## ACSM4 (Acyl-coenzyme A synthetase ACSM4, mitochondrial), Homo sapiens

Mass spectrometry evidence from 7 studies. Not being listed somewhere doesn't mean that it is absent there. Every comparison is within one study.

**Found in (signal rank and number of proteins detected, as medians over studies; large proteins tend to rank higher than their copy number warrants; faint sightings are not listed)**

- colon goblet cells; no. 2400 of 6800 (1 study)
- transplanted colon organoids; no. 2500 of 4700 (1 study)
- K562 cells; no. 3900 of 7200 (4 studies, 1600 to 4300)

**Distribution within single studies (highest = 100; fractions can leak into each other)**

- NALL-1 cells 100, COG-LL-356h cells 40, KARPAS-45 cells 29, TANOUE cells 28, down to REH cells 10

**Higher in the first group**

- human K562 chronic myeloid leukemia cells and their imatinib-resistant derivative ImR; imatinib vs untreated in K562: 1.5× (n=4)

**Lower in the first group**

- human K562 chronic myeloid leukemia cells and their imatinib-resistant derivative ImR; imatinib-resistant ImR vs parental K562, both drug-free: 3.3× (n=4)
- early-stage non-small cell lung cancer tumours; squamous cell carcinoma vs adenocarcinoma: 1.5× (n=32)
- early-stage non-small cell lung cancer tumours; large cell neuroendocrine carcinoma vs adenocarcinoma: 1.7× (n=10)